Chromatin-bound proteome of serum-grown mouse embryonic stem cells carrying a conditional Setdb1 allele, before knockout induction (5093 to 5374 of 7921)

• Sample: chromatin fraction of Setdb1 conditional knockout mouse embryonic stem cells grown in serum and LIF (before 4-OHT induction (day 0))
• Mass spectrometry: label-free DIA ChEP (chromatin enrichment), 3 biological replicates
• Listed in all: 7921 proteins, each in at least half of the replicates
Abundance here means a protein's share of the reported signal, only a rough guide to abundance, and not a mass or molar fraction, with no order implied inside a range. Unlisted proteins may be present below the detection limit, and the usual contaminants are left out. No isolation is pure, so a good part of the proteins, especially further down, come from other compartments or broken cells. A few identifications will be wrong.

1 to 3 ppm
{"symbol": "Abracl", "protein name": "Costars family protein ABRACL"}
{"symbol": "Acat1", "protein name": "Acetyl-CoA acetyltransferase, mitochondrial"}
{"symbol": "Acp6", "protein name": "Lysophosphatidic acid phosphatase type 6"}
{"symbol": "Actr1b", "protein name": "Beta-centractin"}
{"symbol": "Agrn", "protein name": "Agrin"}
{"symbol": "Aida", "protein name": "Axin interactor, dorsalization-associated protein"}
{"symbol": "Akt1", "protein name": "RAC-alpha serine/threonine-protein kinase"}
{"symbol": "Aldh1b1", "protein name": "Aldehyde dehydrogenase X, mitochondrial"}
{"symbol": "Alkbh6", "protein name": "Probable RNA/DNA demethylase ALKBH6"}
{"symbol": "Amz2", "protein name": "Archaemetzincin-2"}
{"symbol": "Ankfy1", "protein name": "Rabankyrin-5"}
{"symbol": "Anks1a", "protein name": "Ankyrin repeat and SAM domain-containing protein 1A"}
{"symbol": "Anxa1", "protein name": "Annexin A1"}
{"symbol": "Armc10", "protein name": "Armadillo repeat-containing protein 10"}
{"symbol": "Armh3", "protein name": "Armadillo-like helical domain-containing protein 3"}
{"symbol": "Arrdc1", "protein name": "Arrestin domain-containing protein 1"}
{"symbol": "Atf3", "protein name": "Cyclic AMP-dependent transcription factor ATF-3"}
{"symbol": "Atg2b", "protein name": "Autophagy-related protein 2 homolog B"}
{"symbol": "Atg4b", "protein name": "Cysteine protease ATG4B"}
{"symbol": "Atp6ap2", "protein name": "Renin receptor"}
{"symbol": "Bcam", "protein name": "Basal cell adhesion molecule"}
{"symbol": "Bcr", "protein name": "Breakpoint cluster region protein"}
{"symbol": "Bdh2", "protein name": "Dehydrogenase/reductase SDR family member 6"}
{"symbol": "Bin3", "protein name": "Bridging integrator 3"}
{"symbol": "Bphl", "protein name": "Serine hydrolase BPHL"}
{"symbol": "Camkmt", "protein name": "Calmodulin-lysine N-methyltransferase"}
{"symbol": "Card10", "protein name": "Caspase recruitment domain-containing protein 10"}
{"symbol": "Cbl", "protein name": "E3 ubiquitin-protein ligase CBL"}
{"symbol": "Cdc42bpa", "protein name": "Serine/threonine-protein kinase MRCK alpha"}
{"symbol": "Cdk20", "protein name": "Cyclin-dependent kinase 20"}
{"symbol": "Cdk5rap1", "protein name": "Mitochondrial tRNA methylthiotransferase CDK5RAP1"}
{"symbol": "Cep83", "protein name": "Centrosomal protein of 83 kDa"}
{"symbol": "Cers2", "protein name": "Ceramide synthase 2"}
{"symbol": "Chmp6", "protein name": "Charged multivesicular body protein 6"}
{"symbol": "Ckap2l", "protein name": "Cytoskeleton-associated protein 2-like"}
{"symbol": "Clptm1", "protein name": "Putative lipid scramblase CLPTM1"}
{"symbol": "Cnn1", "protein name": "Calponin-1"}
{"symbol": "Cnot2", "protein name": "CCR4-NOT transcription complex subunit 2"}
{"symbol": "Cnot4", "protein name": "CCR4-NOT transcription complex subunit 4"}
{"symbol": "Cnot8", "protein name": "CCR4-NOT transcription complex subunit 8"}
{"symbol": "Coa7", "protein name": "Cytochrome c oxidase assembly factor 7"}
{"symbol": "Col4a1", "protein name": "Collagen alpha-1(IV) chain"}
{"symbol": "Col4a2", "protein name": "Collagen alpha-2(IV) chain"}
{"symbol": "Commd5", "protein name": "COMM domain-containing protein 5"}
{"symbol": "Cramp1", "protein name": "Protein cramped-like"}
{"symbol": "Dazl", "protein name": "Deleted in azoospermia-like"}
{"symbol": "Dcaf12", "protein name": "DDB1- and CUL4-associated factor 12"}
{"symbol": "Dctpp1", "protein name": "dCTP pyrophosphatase 1"}
{"symbol": "Ddx28", "protein name": "Probable ATP-dependent RNA helicase DDX28"}
{"symbol": "Dennd10", "protein name": "DENN domain-containing protein 10"}
{"symbol": "Depdc1b", "protein name": "DEP domain-containing protein 1B"}
{"symbol": "Dgkh", "protein name": "Diacylglycerol kinase eta"}
{"symbol": "Dgkz", "protein name": "Diacylglycerol kinase"}
{"symbol": "Dmd", "protein name": "Dystrophin"}
{"symbol": "Dnajb11", "protein name": "DnaJ homolog subfamily B member 11"}
{"symbol": "Dnmbp", "protein name": "Dynamin-binding protein"}
{"symbol": "Dtx3l", "protein name": "E3 ubiquitin-protein ligase DTX3L"}
{"symbol": "Dynlrb1", "protein name": "Dynein light chain roadblock-type 1"}
{"symbol": "E2f5", "protein name": "Transcription factor E2F5"}
{"symbol": "Eif2ak2", "protein name": "Interferon-induced, double-stranded RNA-activated protein kinase"}
{"symbol": "Eipr1", "protein name": "EARP and GARP complex-interacting protein 1"}
{"symbol": "Elovl5", "protein name": "Very long chain fatty acid elongase 5"}
{"symbol": "Emc2", "protein name": "ER membrane protein complex subunit 2"}
{"symbol": "Ephb4", "protein name": "Ephrin type-B receptor 4"}
{"symbol": "Eral1", "protein name": "GTPase Era, mitochondrial"}
{"symbol": "Erlin2", "protein name": "Erlin-2"}
{"symbol": "Esyt2", "protein name": "Extended synaptotagmin-2"}
{"symbol": "Exoc1", "protein name": "Exocyst complex component 1"}
{"symbol": "Exoc3", "protein name": "Exocyst complex component 3"}
{"symbol": "F11r", "protein name": "Junctional adhesion molecule A"}
{"symbol": "Fam114a2", "protein name": "Protein FAM114A2"}
{"symbol": "Fam168a", "protein name": "Protein FAM168A"}
{"symbol": "Fam3c", "protein name": "Protein FAM3C"}
{"symbol": "Fam98a", "protein name": "Protein FAM98A"}
{"symbol": "Fancf", "protein name": "Fanconi anemia group F protein"}
{"symbol": "Far1", "protein name": "Fatty acyl-CoA reductase 1"}
{"symbol": "Fbxw8", "protein name": "F-box/WD repeat-containing protein 8"}
{"symbol": "Fbxw9", "protein name": "F-box and WD-40 domain protein 9"}
{"symbol": "Fdxr", "protein name": "NADPH:adrenodoxin oxidoreductase, mitochondrial"}
{"symbol": "Fez2", "protein name": "Fasciculation and elongation protein zeta-2"}
{"symbol": "Fgd4", "protein name": "FYVE, RhoGEF and PH domain-containing protein 4"}
{"symbol": "Flad1", "protein name": "FAD synthase"}
{"symbol": "Fndc3b", "protein name": "Fibronectin type III domain-containing protein 3B"}
{"symbol": "Gm5141", "protein name": "Predicted gene 5141"}
{"symbol": "Gnai3", "protein name": "Guanine nucleotide-binding protein G(i) subunit alpha-3"}
{"symbol": "Golm2", "protein name": "Protein GOLM2"}
{"symbol": "Gosr2", "protein name": "Golgi SNAP receptor complex member 2"}
{"symbol": "Gpn1", "protein name": "GPN-loop GTPase 1"}
{"symbol": "Gtpbp6", "protein name": "Putative GTP-binding protein 6"}
{"symbol": "Heatr6", "protein name": "HEAT repeat-containing protein 6"}
{"symbol": "Hspa13", "protein name": "Heat shock 70 kDa protein 13"}
{"symbol": "Htatip2", "protein name": "Protein HTATIP2"}
{"symbol": "Ift22", "protein name": "Intraflagellar transport protein 22 homolog"}
{"symbol": "Irak3", "protein name": "Interleukin-1 receptor-associated kinase 3"}
{"symbol": "Itch", "protein name": "E3 ubiquitin-protein ligase Itchy"}
{"symbol": "Itpr1", "protein name": "Inositol 1,4,5-trisphosphate-gated calcium channel ITPR1"}
{"symbol": "Itsn1", "protein name": "Intersectin-1"}
{"symbol": "Ivd", "protein name": "Isovaleryl-CoA dehydrogenase, mitochondrial"}
{"symbol": "Kbtbd8", "protein name": "Kelch repeat and BTB domain-containing protein 8"}
{"symbol": "Kctd1", "protein name": "Potassium channel tetramerisation domain containing 1"}
{"symbol": "Kctd3", "protein name": "BTB/POZ domain-containing protein KCTD3"}
{"symbol": "Kif3c", "protein name": "Kinesin-like protein KIF3C"}
{"symbol": "Klhl24", "protein name": "Kelch-like protein 24"}
{"symbol": "Krit1", "protein name": "Krev interaction trapped protein 1"}
{"symbol": "Lad1", "protein name": "Ladinin-1"}
{"symbol": "Llgl1", "protein name": "LLGL1 scribble cell polarity complex component"}
{"symbol": "Llgl2", "protein name": "LLGL scribble cell polarity complex component 2"}
{"symbol": "Lrpap1", "protein name": "Alpha-2-macroglobulin receptor-associated protein"}
{"symbol": "Lztfl1", "protein name": "Leucine zipper transcription factor-like protein 1"}
{"symbol": "M6pr", "protein name": "Cation-dependent mannose-6-phosphate receptor"}
{"symbol": "Mageh1", "protein name": "Melanoma-associated antigen H1"}
{"symbol": "Mbd6", "protein name": "Methyl-CpG-binding domain protein 6"}
{"symbol": "Mdm4", "protein name": "Protein Mdm4"}
{"symbol": "Med28", "protein name": "Mediator of RNA polymerase II transcription subunit 28"}
{"symbol": "Mib1", "protein name": "E3 ubiquitin-protein ligase MIB1"}
{"symbol": "Midn", "protein name": "Midnolin"}
{"symbol": "Mier2", "protein name": "Mesoderm induction early response protein 2"}
{"symbol": "Mospd1", "protein name": "Motile sperm domain-containing protein 1"}
{"symbol": "Mreg", "protein name": "Melanoregulin"}
{"symbol": "Mrpl1", "protein name": "Large ribosomal subunit protein uL1m"}
{"symbol": "Mrpl21", "protein name": "Large ribosomal subunit protein bL21m"}
{"symbol": "Mrpl22", "protein name": "Large ribosomal subunit protein uL22m"}
{"symbol": "Mrps26", "protein name": "Small ribosomal subunit protein mS26"}
{"symbol": "Mrps7", "protein name": "Small ribosomal subunit protein uS7m"}
{"symbol": "Mrps9", "protein name": "Small ribosomal subunit protein uS9m"}
{"symbol": "Msl3", "protein name": "MSL complex subunit 3"}
{"symbol": "Mt1", "protein name": "Metallothionein-1"}
{"symbol": "Mthfsd", "protein name": "Methenyltetrahydrofolate synthetase domain containing"}
{"symbol": "Mtif2", "protein name": "Translation initiation factor IF-2, mitochondrial"}
{"symbol": "Mycbp", "protein name": "c-Myc-binding protein"}
{"symbol": "Myo9a", "protein name": "Unconventional myosin-IXa"}
{"symbol": "Myo9b", "protein name": "Unconventional myosin-IXb"}
{"symbol": "Naa12", "protein name": "N-terminal amino-acid N(alpha)-acetyltransferase NatA"}
{"symbol": "Nav2", "protein name": "Neuron navigator 2"}
{"symbol": "Ncln", "protein name": "BOS complex subunit NCLN"}
{"symbol": "Ndrg2", "protein name": "Protein NDRG2"}
{"symbol": "Ndrg3", "protein name": "Protein NDRG3"}
{"symbol": "Ndufv1", "protein name": "NADH dehydrogenase [ubiquinone] flavoprotein 1, mitochondrial"}
{"symbol": "Nectin2", "protein name": "Nectin-2"}
{"symbol": "Nek6", "protein name": "Serine/threonine-protein kinase Nek6"}
{"symbol": "Nfatc2", "protein name": "Nuclear factor of activated T-cells, cytoplasmic 2"}
{"symbol": "Nfs1", "protein name": "Cysteine desulfurase"}
{"symbol": "Nhej1", "protein name": "Non-homologous end-joining factor 1"}
{"symbol": "Nhlrc2", "protein name": "NHL repeat-containing protein 2"}
{"symbol": "Nif3l1", "protein name": "NIF3-like protein 1"}
{"symbol": "Noct", "protein name": "Nocturnin"}
{"symbol": "Nt5c3a", "protein name": "Cytosolic 5'-nucleotidase 3A"}
{"symbol": "P4ha1", "protein name": "Prolyl 4-hydroxylase subunit alpha-1"}
{"symbol": "Padi2", "protein name": "Protein-arginine deiminase type-2"}
{"symbol": "Pbx1", "protein name": "Pre-B-cell leukemia transcription factor 1"}
{"symbol": "Pdk3", "protein name": "[Pyruvate dehydrogenase (acetyl-transferring)] kinase isozyme 3, mitochondrial"}
{"symbol": "Pdpk1", "protein name": "3-phosphoinositide-dependent protein kinase 1"}
{"symbol": "Pdrg1", "protein name": "p53 and DNA damage-regulated protein 1"}
{"symbol": "Per1", "protein name": "Period circadian protein homolog 1"}
{"symbol": "Pggt1b", "protein name": "Geranylgeranyl transferase type-1 subunit beta"}
{"symbol": "Pgm2l1", "protein name": "Glucose 1,6-bisphosphate synthase"}
{"symbol": "Phlda3", "protein name": "Pleckstrin homology-like domain family A member 3"}
{"symbol": "Pi4k2a", "protein name": "Phosphatidylinositol 4-kinase type 2-alpha"}
{"symbol": "Pigo", "protein name": "GPI ethanolamine phosphate transferase 3"}
{"symbol": "Pithd1", "protein name": "PITH domain-containing protein 1"}
{"symbol": "Pitpnc1", "protein name": "Cytoplasmic phosphatidylinositol transfer protein 1"}
{"symbol": "Pkmyt1", "protein name": "Membrane-associated tyrosine- and threonine-specific cdc2-inhibitory kinase"}
{"symbol": "Pole4", "protein name": "DNA polymerase epsilon subunit 4"}
{"symbol": "Ppp1r18", "protein name": "Phostensin"}
{"symbol": "Ppp3ca", "protein name": "Protein phosphatase 3 catalytic subunit alpha"}
{"symbol": "Psmd10", "protein name": "26S proteasome non-ATPase regulatory subunit 10"}
{"symbol": "Ptrh2", "protein name": "Peptidyl-tRNA hydrolase 2, mitochondrial"}
{"symbol": "Pwwp2b", "protein name": "PWWP domain-containing protein 2B"}
{"symbol": "Pxk", "protein name": "PX domain-containing protein kinase-like protein"}
{"symbol": "QNG1", "protein name": "Queuosine 5'-phosphate N-glycosylase/hydrolase"}
{"symbol": "Rab34", "protein name": "Ras-related protein Rab-34"}
{"symbol": "Rab3ip", "protein name": "Rab-3A-interacting protein"}
{"symbol": "Rab4a", "protein name": "Ras-related protein Rab-4A"}
{"symbol": "Rad51b", "protein name": "DNA repair protein RAD51 homolog 2"}
{"symbol": "Rad9a", "protein name": "Cell cycle checkpoint control protein RAD9A"}
{"symbol": "Rasgrp2", "protein name": "RAS guanyl-releasing protein 2"}
{"symbol": "Rcbtb2", "protein name": "Regulator of chromosome condensation (RCC1) and BTB (POZ) domain containing protein 2"}
{"symbol": "Rfk", "protein name": "Riboflavin kinase"}
{"symbol": "Rfx7", "protein name": "DNA-binding protein RFX7"}
{"symbol": "Rgl2", "protein name": "Ral guanine nucleotide dissociation stimulator-like 2"}
{"symbol": "Rmdn3", "protein name": "Regulator of microtubule dynamics protein 3"}
{"symbol": "Rnf123", "protein name": "E3 ubiquitin-protein ligase RNF123"}
{"symbol": "Rnf34", "protein name": "E3 ubiquitin-protein ligase RNF34"}
{"symbol": "Rpl37", "protein name": "Large ribosomal subunit protein eL37"}
{"symbol": "Rpp25l", "protein name": "Ribonuclease P protein subunit p25-like protein"}
{"symbol": "Rufy2", "protein name": "RUN and FYVE domain-containing protein 2"}
{"symbol": "Sbf1", "protein name": "Myotubularin-related protein 5"}
{"symbol": "Sclt1", "protein name": "Sodium channel and clathrin linker 1"}
{"symbol": "Scyl2", "protein name": "SCY1-like protein 2"}
{"symbol": "Sh3bgrl", "protein name": "Adapter Sh3bgrl"}
{"symbol": "Sh3glb1", "protein name": "Endophilin-B1"}
{"symbol": "Siah1a", "protein name": "E3 ubiquitin-protein ligase SIAH1A"}
{"symbol": "Slc27a2", "protein name": "Long-chain fatty acid transport protein 2"}
{"symbol": "Slc27a3", "protein name": "Long-chain fatty acid transport protein 3"}
{"symbol": "Slc38a4", "protein name": "Sodium-coupled neutral amino acid transporter 4"}
{"symbol": "Slc4a7", "protein name": "Sodium bicarbonate cotransporter 3"}
{"symbol": "Slc7a3", "protein name": "Cationic amino acid transporter 3"}
{"symbol": "Slirp", "protein name": "SRA stem-loop-interacting RNA-binding protein, mitochondrial"}
{"symbol": "Slx1b", "protein name": "Structure-specific endonuclease subunit SLX1"}
{"symbol": "Smg8", "protein name": "Nonsense-mediated mRNA decay factor SMG8"}
{"symbol": "Snapc2", "protein name": "snRNA-activating protein complex subunit 2"}
{"symbol": "Snapc5", "protein name": "snRNA-activating protein complex subunit 5"}
{"symbol": "Snx17", "protein name": "Sorting nexin-17"}
{"symbol": "Snx29", "protein name": "Sorting nexin-29"}
{"symbol": "Sox15", "protein name": "Transcription factor SOX-15"}
{"symbol": "Spag5", "protein name": "Sperm-associated antigen 5"}
{"symbol": "Specc1", "protein name": "Sperm antigen with calponin homology and coiled-coil domains 1"}
{"symbol": "Spin2c", "protein name": "Spindlin-2C"}
{"symbol": "Spryd4", "protein name": "SPRY domain-containing protein 4"}
{"symbol": "Sptbn4", "protein name": "Spectrin beta chain"}
{"symbol": "Stam2", "protein name": "Signal transducing adapter molecule 2"}
{"symbol": "Stat4", "protein name": "Signal transducer and activator of transcription"}
{"symbol": "Stx3", "protein name": "Syntaxin-3"}
{"symbol": "Styxl2", "protein name": "Serine/threonine/tyrosine-interacting-like protein 2"}
{"symbol": "Svbp", "protein name": "Small vasohibin-binding protein"}
{"symbol": "Sycp3", "protein name": "Synaptonemal complex protein 3"}
{"symbol": "Szrd1", "protein name": "SUZ RNA-binding domain-containing"}
{"symbol": "Tamm41", "protein name": "Phosphatidate cytidylyltransferase, mitochondrial"}
{"symbol": "Tars2", "protein name": "Threonine--tRNA ligase, mitochondrial"}
{"symbol": "Tax1bp1", "protein name": "Tax1-binding protein 1 homolog"}
{"symbol": "Tbc1d2", "protein name": "TBC1 domain family member 2A"}
{"symbol": "Tdrd3", "protein name": "Tudor domain-containing protein 3"}
{"symbol": "Tefm", "protein name": "Transcription elongation factor, mitochondrial"}
{"symbol": "Ten1", "protein name": "CST complex subunit TEN1"}
{"symbol": "Tfdp2", "protein name": "Transcription factor"}
{"symbol": "Tigd2", "protein name": "Tigger transposable element-derived protein 2"}
{"symbol": "Tmed5", "protein name": "Transmembrane emp24 domain-containing protein 5"}
{"symbol": "Tmem230", "protein name": "Transmembrane protein 230"}
{"symbol": "Tmem254", "protein name": "Transmembrane protein 254"}
{"symbol": "Tmem33", "protein name": "Transmembrane protein 33"}
{"symbol": "Tnks1bp1", "protein name": "182 kDa tankyrase-1-binding protein"}
{"symbol": "Tor1b", "protein name": "Torsin-1B"}
{"symbol": "Trappc4", "protein name": "Trafficking protein particle complex subunit 4"}
{"symbol": "Trappc5", "protein name": "Trafficking protein particle complex subunit 5"}
{"symbol": "Trim12c", "protein name": "Tripartite motif-containing protein 5"}
{"symbol": "Trim32", "protein name": "E3 ubiquitin-protein ligase TRIM32"}
{"symbol": "Trip11", "protein name": "Thyroid hormone receptor interactor 11"}
{"symbol": "Trip4", "protein name": "Activating signal cointegrator 1"}
{"symbol": "Ttc1", "protein name": "Tetratricopeptide repeat protein 1"}
{"symbol": "Ttll4", "protein name": "Tubulin monoglutamylase TTLL4"}
{"symbol": "Tube1", "protein name": "Tubulin epsilon chain"}
{"symbol": "Ube2r2", "protein name": "Ubiquitin-conjugating enzyme E2 R2"}
{"symbol": "Ubxn4", "protein name": "UBX domain-containing protein 4"}
{"symbol": "Uggt2", "protein name": "UDP-glucose glycoprotein glucosyltransferase 2"}
{"symbol": "Usb1", "protein name": "U6 snRNA phosphodiesterase 1"}
{"symbol": "Vma12", "protein name": "Vacuolar ATPase assembly protein VMA12"}
{"symbol": "Vps41", "protein name": "Vacuolar protein sorting-associated protein 41 homolog"}
{"symbol": "Washc5", "protein name": "WASH complex subunit 5"}
{"symbol": "Wdr11", "protein name": "WD repeat-containing protein 11"}
{"symbol": "Wdr25", "protein name": "WD repeat-containing protein 25"}
{"symbol": "Wdr45", "protein name": "WD repeat domain phosphoinositide-interacting protein 4"}
{"symbol": "Wdr62", "protein name": "WD repeat-containing protein 62"}
{"symbol": "Yaf2", "protein name": "YY1-associated factor 2"}
{"symbol": "Zbtb45", "protein name": "Zinc finger and BTB domain-containing protein 45"}
{"symbol": "Zcwpw1", "protein name": "Zinc finger CW-type PWWP domain protein 1"}
{"symbol": "Zfp101", "protein name": "Zinc finger protein 101"}
{"symbol": "Zfp110", "protein name": "Zinc finger protein 110"}
{"symbol": "Zfp169", "protein name": "Zinc finger protein 169"}
{"symbol": "Zfp184", "protein name": "Zinc finger protein 184"}
{"symbol": "Zfp3", "protein name": "Zinc finger protein 3"}
{"symbol": "Zfp30", "protein name": "Zinc finger protein 30"}
{"symbol": "Zfp362", "protein name": "Zinc finger protein 362"}
{"symbol": "Zfp493", "protein name": "Zinc finger protein 493"}
{"symbol": "Zfp748", "protein name": "Zinc finger protein 748"}
{"symbol": "Zfp811", "protein name": "Zinc finger protein 811"}
{"symbol": "Zfp819", "protein name": "Zinc finger protein 819"}
{"symbol": "Zfp82", "protein name": "Zinc finger protein 82"}
{"symbol": "Zfp84", "protein name": "Zinc finger protein 84"}
{"symbol": "Zfp954", "protein name": "5730403M16Rik protein"}
{"symbol": "Zfp97", "protein name": "Zinc finger protein 97"}
{"symbol": "Zfp975", "protein name": "Predicted gene, EG434179"}
{"symbol": "Zfp982", "protein name": "Zinc finger protein 982"}
{"symbol": "Zglp1", "protein name": "GATA-type zinc finger protein 1"}
{"symbol": "Zic2", "protein name": "Zinc finger protein ZIC 2"}
{"symbol": "Zic5", "protein name": "Zinc finger protein ZIC 5"}
{"symbol": "Zkscan8", "protein name": "Zinc finger with KRAB and SCAN domains 8"}
{"symbol": "Znf12", "protein name": "Zinc finger protein 12"}
{"symbol": "Znf276", "protein name": "Zinc finger protein 276"}
{"symbol": "Znf316", "protein name": "Zinc finger protein 316"}
{"symbol": "Znf354c", "protein name": "Zinc finger protein 354C"}
{"symbol": "Znf598", "protein name": "E3 ubiquitin-protein ligase ZNF598"}
{"symbol": "Znhit2", "protein name": "Zinc finger HIT domain-containing protein 2"}